**ABC transporter, putative (Tc00.1047053510381.20) in Trypanosoma cruzi**

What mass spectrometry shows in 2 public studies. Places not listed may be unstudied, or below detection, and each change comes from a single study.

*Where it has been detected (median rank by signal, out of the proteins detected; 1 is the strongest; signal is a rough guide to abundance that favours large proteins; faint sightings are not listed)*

- cultured cells | #930 of 3300 (1 study)
- cultured cells (Trypanosoma cruzi with Rattus norvegicus) | #1900 of 3100 (1 study)
- epimastigotes | #5100 of 7500 (1 study)

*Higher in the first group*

- Trypanosoma cruzi Sylvio X10 amastigotes purified from infected H9-C2 cardiomyocyte cultures vs Trypanosoma cruzi Sylvio X10 epimastigotes from axenic culture; amastigotes vs epimastigotes: 1.6× (n=4)
- Trypanosoma cruzi Sylvio X10 cell culture-derived trypomastigotes from infected H9-C2 cardiomyocyte cultures vs Trypanosoma cruzi Sylvio X10 epimastigotes from axenic culture; cell-derived trypomastigotes vs epimastigotes: 6.4× (n=4)